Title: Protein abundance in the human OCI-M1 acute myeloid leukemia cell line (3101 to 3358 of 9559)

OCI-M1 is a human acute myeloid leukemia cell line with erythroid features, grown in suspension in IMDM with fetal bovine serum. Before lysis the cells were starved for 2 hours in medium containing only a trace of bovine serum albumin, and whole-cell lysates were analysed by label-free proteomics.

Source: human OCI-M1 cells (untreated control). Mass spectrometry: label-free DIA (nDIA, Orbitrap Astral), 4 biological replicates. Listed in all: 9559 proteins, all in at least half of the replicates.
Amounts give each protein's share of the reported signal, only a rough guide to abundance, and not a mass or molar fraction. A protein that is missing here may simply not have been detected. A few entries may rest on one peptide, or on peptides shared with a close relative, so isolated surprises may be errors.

PITPNA (Phosphatidylinositol transfer protein alpha isoform): 44 ppm; EXOC3 (Exocyst complex component 3): 44 ppm; RIDA (2-iminobutanoate/2-iminopropanoate deaminase): 44 ppm; GTF3C5 (General transcription factor 3C polypeptide 5): 44 ppm; TRRAP (Transformation/transcription domain-associated protein): 44 ppm; SEC24A (Protein transport protein Sec24A): 44 ppm; RSF1 (Remodeling and spacing factor 1): 44 ppm; RFT1 (Man(5)GlcNAc(2)-PP-dolichol translocation protein RFT1): 44 ppm; RBPJ (Recombining binding protein suppressor of hairless): 44 ppm; BRI3BP (BRI3-binding protein): 44 ppm; CDC42EP4 (Cdc42 effector protein 4): 44 ppm; DCAF8 (DDB1- and CUL4-associated factor 8): 44 ppm; THEM4 (Acyl-coenzyme A thioesterase THEM4): 44 ppm; RAP1A (Ras-related protein Rap-1A): 44 ppm; COX15 (Heme A synthase COX15): 44 ppm; SLC25A12 (Electrogenic aspartate/glutamate antiporter SLC25A12, mitochondrial): 44 ppm; PDIA5 (Protein disulfide-isomerase A5): 44 ppm; GCSH (Glycine cleavage system H protein, mitochondrial): 44 ppm; COA7 (Cytochrome c oxidase assembly factor 7): 44 ppm; COG4 (Conserved oligomeric Golgi complex subunit 4): 44 ppm; GNB1L (Guanine nucleotide-binding protein subunit beta-like protein 1): 44 ppm; OXSM (3-oxoacyl-[acyl-carrier-protein] synthase, mitochondrial): 44 ppm; GTF3C2 (General transcription factor 3C polypeptide 2): 44 ppm; PRCP (Lysosomal Pro-X carboxypeptidase): 44 ppm; DCTN3 (Dynactin subunit 3): 44 ppm; RAB38 (Ras-related protein Rab-38): 44 ppm; POLR2D (DNA-directed RNA polymerase II subunit RPB4): 44 ppm.
GID8 (Glucose-induced degradation protein 8 homolog): 44 ppm; TFIP11 (Tuftelin-interacting protein 11): 44 ppm; TRIM33 (E3 ubiquitin-protein ligase TRIM33): 44 ppm; PUM2 (Pumilio homolog 2): 44 ppm; MRPL18 (Large ribosomal subunit protein uL18m): 44 ppm; ZNF512 (Zinc finger protein 512): 44 ppm; GBP2 (Guanylate-binding protein 2): 43 ppm; IL18 (Interleukin-18): 43 ppm; IBA57 (Iron-sulfur cluster assembly factor IBA57, mitochondrial): 43 ppm; SDAD1 (Protein SDA1 homolog): 43 ppm; KIFBP (KIF-binding protein): 43 ppm; ITPR1 (Inositol 1,4,5-trisphosphate-gated calcium channel ITPR1): 43 ppm; RUSF1 (RUS family member 1): 43 ppm; DCTN4 (Dynactin subunit 4): 43 ppm; GLRX (Glutaredoxin-1): 43 ppm; HDAC7 (Histone deacetylase 7): 43 ppm; PRKAR2B (cAMP-dependent protein kinase type II-beta regulatory subunit): 43 ppm; TRAF2 (TNF receptor-associated factor 2): 43 ppm; EXOC7 (Exocyst complex component 7): 43 ppm; GPAT4 (Glycerol-3-phosphate acyltransferase 4): 43 ppm; EXOC6 (Exocyst complex component 6): 43 ppm; ASS1 (Argininosuccinate synthase): 43 ppm; SHMT1 (Serine hydroxymethyltransferase, cytosolic): 43 ppm; TRAPPC2L (Trafficking protein particle complex subunit 2-like protein): 43 ppm; INTS13 (Integrator complex subunit 13): 43 ppm; BABAM2 (BRISC and BRCA1-A complex member 2): 43 ppm; ARL6IP4 (ADP-ribosylation factor-like protein 6-interacting protein 4): 43 ppm.
EXOC2 (Exocyst complex component 2): 43 ppm; STAT2 (Signal transducer and activator of transcription 2): 43 ppm; SHOC2 (Leucine-rich repeat protein SHOC-2): 43 ppm; TXLNG (Gamma-taxilin): 43 ppm; CSNK1E (Casein kinase I isoform epsilon): 43 ppm; KIF13B (Kinesin-like protein KIF13B): 43 ppm; ATG9A (Autophagy-related protein 9A): 43 ppm; CREB1 (Cyclic AMP-responsive element-binding protein 1): 43 ppm; HGF (Hepatocyte growth factor): 43 ppm; ARHGAP17 (Rho GTPase-activating protein 17): 43 ppm; TOLLIP (Toll-interacting protein): 43 ppm; CRK (Adapter molecule crk): 43 ppm; POLR3C (DNA-directed RNA polymerase III subunit RPC3): 43 ppm; ERI1 (3'-5' exoribonuclease 1): 43 ppm; MORC3 (MORC family CW-type zinc finger protein 3): 43 ppm; PRKD1 (Serine/threonine-protein kinase D1): 43 ppm; STK38 (Serine/threonine-protein kinase 38): 43 ppm; PBRM1 (Protein polybromo-1): 43 ppm; PIGS (GPI-anchor transamidase component PIGS): 43 ppm; RABIF (Guanine nucleotide exchange factor MSS4): 43 ppm; LTN1 (E3 ubiquitin-protein ligase listerin): 43 ppm; DDB2 (DNA damage-binding protein 2): 43 ppm; MAN1A1 (Mannosyl-oligosaccharide 1,2-alpha-mannosidase IA): 43 ppm; MZT1 (Mitotic-spindle organizing protein 1): 43 ppm; SLC25A20 (Mitochondrial carnitine/acylcarnitine carrier protein): 43 ppm; RRAGD (Ras-related GTP-binding protein D): 43 ppm; MFAP1 (Microfibrillar-associated protein 1): 43 ppm.
WTAP (Pre-mRNA-splicing regulator WTAP): 43 ppm; ENY2 (Transcription and mRNA export factor ENY2): 42 ppm; ABCB10 (ATP-binding cassette sub-family B member 10, mitochondrial): 42 ppm; PNKP (Bifunctional polynucleotide phosphatase/kinase): 42 ppm; NUDT16L1 (Tudor-interacting repair regulator protein): 42 ppm; POLR2J2 (DNA-directed RNA polymerase II subunit RPB11-b1): 42 ppm; MTHFS (5-formyltetrahydrofolate cyclo-ligase): 42 ppm; ITGAL (Integrin alpha-L): 42 ppm; RPTOR (Regulatory-associated protein of mTOR): 42 ppm; MIA3 (Transport and Golgi organization protein 1 homolog): 42 ppm; TTC38 (Tetratricopeptide repeat protein 38): 42 ppm; VPS36 (Vacuolar protein-sorting-associated protein 36): 42 ppm; PDXP (Chronophin): 42 ppm; CHD8 (Chromodomain-helicase-DNA-binding protein 8): 42 ppm; USE1 (Vesicle transport protein USE1): 42 ppm; ATP6V0A2 (V-type proton ATPase 116 kDa subunit a 2): 42 ppm; PAXX (Protein PAXX): 42 ppm; CDC40 (Pre-mRNA-processing factor 17): 42 ppm; RUNX1 (Runt-related transcription factor 1): 42 ppm; CHTF18 (Chromosome transmission fidelity protein 18 homolog): 42 ppm; RUFY1 (RUN and FYVE domain-containing protein 1): 42 ppm; BRK1 (Protein BRICK1): 42 ppm; ZC3H14 (Zinc finger CCCH domain-containing protein 14): 42 ppm; TAOK1 (Serine/threonine-protein kinase TAO1): 42 ppm; SIX5 (Homeobox protein SIX5): 42 ppm; IRF2BP1 (Interferon regulatory factor 2-binding protein 1): 42 ppm; PTPN2 (Tyrosine-protein phosphatase non-receptor type 2): 42 ppm.
PPHLN1 (Periphilin-1): 42 ppm; FAR1 (Fatty acyl-CoA reductase 1): 42 ppm; EXOC1 (Exocyst complex component 1): 42 ppm; TMEM165 (Putative divalent cation/proton antiporter TMEM165): 42 ppm; WBP2 (WW domain-binding protein 2): 42 ppm; GUK1 (Guanylate kinase): 42 ppm; SEC62 (Translocation protein SEC62): 42 ppm; FMR1 (Fragile X messenger ribonucleoprotein 1): 42 ppm; ALDH2 (Aldehyde dehydrogenase, mitochondrial): 42 ppm; DCUN1D5 (DCN1-like protein 5): 42 ppm; CCDC86 (Coiled-coil domain-containing protein 86): 42 ppm; RAB27A (Ras-related protein Rab-27A): 42 ppm; MTERF1 (Transcription termination factor 1, mitochondrial): 42 ppm; RAB11FIP1 (Rab11 family-interacting protein 1): 42 ppm; RB1 (Retinoblastoma-associated protein): 42 ppm; ECSIT (Evolutionarily conserved signaling intermediate in Toll pathway, mitochondrial): 42 ppm; NDUFS6 (NADH dehydrogenase [ubiquinone] iron-sulfur protein 6, mitochondrial): 42 ppm; CCS (Copper chaperone for superoxide dismutase): 42 ppm; RCC1L (RCC1-like G exchanging factor-like protein): 42 ppm; LRWD1 (Leucine-rich repeat and WD repeat-containing protein 1): 42 ppm; PARVB (Beta-parvin): 42 ppm; RRM2B (Ribonucleoside-diphosphate reductase subunit M2 B): 42 ppm; GIPC1 (PDZ domain-containing protein GIPC1): 42 ppm; GPKOW (G-patch domain and KOW motifs-containing protein): 42 ppm; SEPTIN10 (Septin-10): 41 ppm; CTSK (Cathepsin K): 41 ppm; PEX11B (Peroxisomal membrane protein 11B): 41 ppm.
MRPL55 (Large ribosomal subunit protein mL55): 41 ppm; VPS35L (VPS35 endosomal protein-sorting factor-like): 41 ppm; APOL2 (Apolipoprotein L2): 41 ppm; PPWD1 (Peptidylprolyl isomerase domain and WD repeat-containing protein 1): 41 ppm; TMX4 (Thioredoxin-related transmembrane protein 4): 41 ppm; AGPAT5 (1-acyl-sn-glycerol-3-phosphate acyltransferase epsilon): 41 ppm; DPP7 (Dipeptidyl peptidase 2): 41 ppm; NT5C (5'(3')-deoxyribonucleotidase, cytosolic type): 41 ppm; CCDC9 (Coiled-coil domain-containing protein 9): 41 ppm; ANAPC1 (Anaphase-promoting complex subunit 1): 41 ppm; RBM26 (RNA-binding protein 26): 41 ppm; UBE2R2 (Ubiquitin-conjugating enzyme E2 R2): 41 ppm; OTULINL (Inactive ubiquitin thioesterase OTULINL): 41 ppm; FOXK1 (Forkhead box protein K1): 41 ppm; ASPSCR1 (Tether containing UBX domain for GLUT4): 41 ppm; CASP8 (Caspase-8): 41 ppm; DHX37 (Probable ATP-dependent RNA helicase DHX37): 41 ppm; SMAP2 (Stromal membrane-associated protein 2): 41 ppm; QPCTL (Glutaminyl-peptide cyclotransferase-like protein): 41 ppm; TRMT61A (tRNA (adenine(58)-N(1))-methyltransferase catalytic subunit TRMT61A): 41 ppm; ALDH6A1 (Methylmalonate-semialdehyde/malonate-semialdehyde dehydrogenase [acylating], mitochondrial): 41 ppm; AGO2 (Protein argonaute-2): 41 ppm; POGLUT1 (Protein O-glucosyltransferase 1): 41 ppm; RING1 (E3 ubiquitin-protein ligase RING1): 41 ppm; ITGA4 (Integrin alpha-4): 41 ppm; NDUFA7 (NADH dehydrogenase [ubiquinone] 1 alpha subcomplex subunit 7): 41 ppm; HSF1 (Heat shock factor protein 1): 41 ppm.
PIP4K2C (Phosphatidylinositol 5-phosphate 4-kinase type-2 gamma): 41 ppm; EID1 (EP300-interacting inhibitor of differentiation 1): 41 ppm; RPS6KA1 (Ribosomal protein S6 kinase alpha-1): 41 ppm; MARCHF5 (E3 ubiquitin-protein ligase MARCHF5): 41 ppm; UHRF2 (E3 ubiquitin-protein ligase UHRF2): 41 ppm; EPN1 (Epsin-1): 41 ppm; BIRC6 (Dual E2 ubiquitin-conjugating enzyme/E3 ubiquitin-protein ligase BIRC6): 40 ppm; NCEH1 (Neutral cholesterol ester hydrolase 1): 40 ppm; SPNS1 (Protein spinster homolog 1): 40 ppm; EARS2 (Nondiscriminating glutamyl-tRNA synthetase EARS2, mitochondrial): 40 ppm; APIP (Methylthioribulose-1-phosphate dehydratase): 40 ppm; MYD88 (Myeloid differentiation primary response protein MyD88): 40 ppm; MARS2 (Methionine--tRNA ligase, mitochondrial): 40 ppm; RPRD2 (Regulation of nuclear pre-mRNA domain-containing protein 2): 40 ppm; ERCC3 (General transcription and DNA repair factor IIH helicase/translocase subunit XPB): 40 ppm; LRRFIP2 (Leucine-rich repeat flightless-interacting protein 2): 40 ppm; METTL3 (N(6)-adenosine-methyltransferase catalytic subunit METTL3): 40 ppm; ARID2 (AT-rich interactive domain-containing protein 2): 40 ppm; ZMIZ2 (Zinc finger MIZ domain-containing protein 2): 40 ppm; CKAP2 (Cytoskeleton-associated protein 2): 40 ppm; RIPK1 (Receptor-interacting serine/threonine-protein kinase 1): 40 ppm; ACBD5 (Acyl-CoA-binding domain-containing protein 5): 40 ppm; VWA8 (von Willebrand factor A domain-containing protein 8): 40 ppm; RAP2B (Ras-related protein Rap-2b): 40 ppm; VPS45 (Vacuolar protein sorting-associated protein 45): 40 ppm; NAGA (Alpha-N-acetylgalactosaminidase): 40 ppm; RCN2 (Reticulocalbin-2): 40 ppm.
MMTAG2 (Multiple myeloma tumor-associated protein 2): 40 ppm; AUP1 (Lipid droplet-regulating VLDL assembly factor AUP1): 40 ppm; TOX4 (TOX high mobility group box family member 4): 40 ppm; FBXO22 (F-box only protein 22): 40 ppm; RABGEF1 (Rab5 GDP/GTP exchange factor): 40 ppm; DMAP1 (DNA methyltransferase 1-associated protein 1): 40 ppm; PTPN12 (Tyrosine-protein phosphatase non-receptor type 12): 40 ppm; ATP7A (Copper-transporting ATPase 1): 40 ppm; GTF3C1 (General transcription factor 3C polypeptide 1): 40 ppm; RPP38 (Ribonuclease P protein subunit p38): 40 ppm; EPHX2 (Bifunctional epoxide hydrolase 2): 40 ppm; WDR48 (WD repeat-containing protein 48): 40 ppm; MTCH1 (Mitochondrial carrier homolog 1): 40 ppm; CWC15 (Spliceosome-associated protein CWC15 homolog): 40 ppm; MPG (DNA-3-methyladenine glycosylase): 40 ppm; CLU (Clusterin): 40 ppm; MRPS10 (Small ribosomal subunit protein uS10m): 40 ppm; YY1 (Transcriptional repressor protein YY1): 40 ppm; MRPL57 (Large ribosomal subunit protein mL63): 40 ppm; TBC1D24 (TBC1 domain family member 24): 40 ppm; GM2A (Ganglioside GM2 activator): 40 ppm; PRKRA (Interferon-inducible double-stranded RNA-dependent protein kinase activator A): 40 ppm; NDRG1 (Protein NDRG1): 40 ppm; HIGD1A (HIG1 domain family member 1A, mitochondrial): 40 ppm; MYO18A (Unconventional myosin-XVIIIa): 40 ppm; GOLPH3L (Golgi phosphoprotein 3-like): 40 ppm; RBM22 (Pre-mRNA-splicing factor RBM22): 40 ppm.
GPATCH4 (G patch domain-containing protein 4): 40 ppm; DR1 (Protein Dr1): 40 ppm; PCSK9 (Proprotein convertase subtilisin/kexin type 9): 39 ppm; ITGA5 (Integrin alpha-5): 39 ppm; HSDL1 (Inactive hydroxysteroid dehydrogenase-like protein 1): 39 ppm; SMPD4 (Sphingomyelin phosphodiesterase 4): 39 ppm; TIMM8A (Mitochondrial import inner membrane translocase subunit Tim8 A): 39 ppm; ANO10 (Anoctamin-10): 39 ppm; CLASP2 (CLIP-associating protein 2): 39 ppm; NEO1 (Neogenin): 39 ppm; SENP3 (Sentrin-specific protease 3): 39 ppm; ANKFY1 (Rabankyrin-5): 39 ppm; ATXN7L3B (Ataxin-7-like protein 3B): 39 ppm; GINS2 (DNA replication complex GINS protein PSF2): 39 ppm; KRT14 (Keratin, type I cytoskeletal 14): 39 ppm; ATP2B4 (Plasma membrane calcium-transporting ATPase 4): 39 ppm; MRPS33 (Small ribosomal subunit protein mS33): 39 ppm; ERCC2 (General transcription and DNA repair factor IIH helicase subunit XPD): 39 ppm; MT-CO1 (Cytochrome c oxidase subunit 1): 39 ppm; CDK4 (Cyclin-dependent kinase 4): 39 ppm; KNSTRN (Small kinetochore-associated protein): 39 ppm; SELENOF (Selenoprotein F): 39 ppm; IVNS1ABP (Influenza virus NS1A-binding protein): 39 ppm; BET1 (BET1 homolog): 39 ppm; HINT3 (Adenosine 5'-monophosphoramidase HINT3): 39 ppm; ATL2 (Atlastin-2): 39 ppm; CD81 (CD81 antigen): 39 ppm.
GABARAPL1 (Gamma-aminobutyric acid receptor-associated protein-like 1): 39 ppm; ERGIC3 (Endoplasmic reticulum-Golgi intermediate compartment protein 3): 39 ppm; MON2 (Protein MON2 homolog): 39 ppm; SCAMP1 (Secretory carrier-associated membrane protein 1): 39 ppm; EIPR1 (EARP and GARP complex-interacting protein 1): 39 ppm; TMEM245 (Transmembrane protein 245): 39 ppm; TBC1D13 (TBC1 domain family member 13): 39 ppm; MRPS24 (Small ribosomal subunit protein uS3m): 39 ppm; IFI16 (Gamma-interferon-inducible protein 16): 39 ppm; TOR3A (Torsin-3A): 39 ppm; PEX1 (Peroxisomal ATPase PEX1): 39 ppm; DPF2 (Zinc finger protein ubi-d4): 39 ppm; MT-ND2 (NADH-ubiquinone oxidoreductase chain 2): 39 ppm; DOCK6 (Dedicator of cytokinesis protein 6): 39 ppm; DDX51 (ATP-dependent RNA helicase DDX51): 39 ppm.